Equus caballus CSDC2 (cold shock domain containing C2, RNA binding) [ENSECAP00000019629]

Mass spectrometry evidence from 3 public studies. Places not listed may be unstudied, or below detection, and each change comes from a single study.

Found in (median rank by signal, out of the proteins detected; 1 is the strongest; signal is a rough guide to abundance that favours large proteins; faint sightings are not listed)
  left atrium  rank 1000 of 3100 (3 studies, 870 to 1600)
  left ventricle  rank 1200 of 3600 (2 studies, 770 to 1700)
  right atrium  rank 1300 of 3900 (2 studies, 860 to 1800)
  right ventricle  rank 1700 of 4600 (1 study)